Title: Rattus norvegicus Mthfr, Methylenetetrahydrofolate reductase

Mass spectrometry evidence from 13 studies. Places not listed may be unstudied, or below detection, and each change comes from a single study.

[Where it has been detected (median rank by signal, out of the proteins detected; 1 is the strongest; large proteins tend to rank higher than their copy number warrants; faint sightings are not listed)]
- liver: #1900 of 5300 (2 studies, 1500 to 2300)
- kidney: #2500 of 7300 (3 studies, 1200 to 2700)
- kidney tubules: #2700 of 5900 (1 study)
- heart primordium: #3300 of 7200 (1 study)
- heart: #3400 of 6700 (1 study)
- prostate: #2600 of 3900 (1 study)
- testis: #3100 of 5600 (1 study)
- neurointermediate lobe of pituitary: #4300 of 7400 (2 studies, 4300 to 4400)
- right atrium: #3900 of 5700 (1 study)
- spinal cord: #4500 of 7100 (1 study)
- primitive heart tube: #4600 of 7100 (1 study)
- INS-1E cells: #6000 of 10000 (1 study)

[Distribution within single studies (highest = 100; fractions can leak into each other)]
- fractions of INS-1E cells: cytoplasm 100, whole 35

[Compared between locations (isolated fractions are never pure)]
- cytoplasm vs total lysate [Rattus norvegicus INS-1E cells]: 2.2× higher (n=3)
- tubules vs glomeruli, after ex vivo perifusion [Rattus norvegicus]: 5.1× higher (n=3)
- lung vs kidney [Rattus norvegicus]: quantified only in kidney (n=4)